== TM2 domain-containing protein 2 (TM2D2) in Homo sapiens ==

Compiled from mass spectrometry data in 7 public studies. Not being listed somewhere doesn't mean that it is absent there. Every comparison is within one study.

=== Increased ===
* human HCC827 lung adenocarcinoma cells; gefitinib-resistant HCC827/GR vs parental HCC827: 2.1-fold (n=3)
* human HCT-116 colon cancer cells; CB039 (24 h) vs DMSO: 1.9-fold (n=4)
* human HEK293T cells; chronic heat stress 39 °C for 1 day vs 37 °C, wild type: 1.8-fold (n=3)
* human HEK293T cells; chronic heat stress 39 °C for 4 days vs 37 °C, wild type: 1.8-fold (n=3)
* human HEK293T cells; chronic heat stress 39 °C for 4 days vs 37 °C, Hsp90α knockout: 1.5-fold (n=3)
* human HEK293T cells; chronic heat stress 39 °C for 4 days vs 37 °C, Hsp90β knockout: 2.2-fold (n=3)

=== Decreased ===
* human Huh7 hepatoma cells; 10 mM FAC with copper vs untreated: 1.8-fold (n=4)
* in vitro differentiated human SGBS adipocytes; 10 µM TCBPA vs DMSO (8 days): 2.5-fold (n=4)

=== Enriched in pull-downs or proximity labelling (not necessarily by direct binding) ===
* cell surface of human 293T cells; biotinylated glycoproteins vs non-biotinylated background, parental cells: quantified only in PAR surface (n=4)
* probe-labelled, click-enriched proteins from human HEK293T cells overexpressing ZDHHC20; ZDHHC20(Y181G) vs wild-type ZDHHC20, both labelled with 18-Bz probe: quantified only in Y181G mutant (n=4)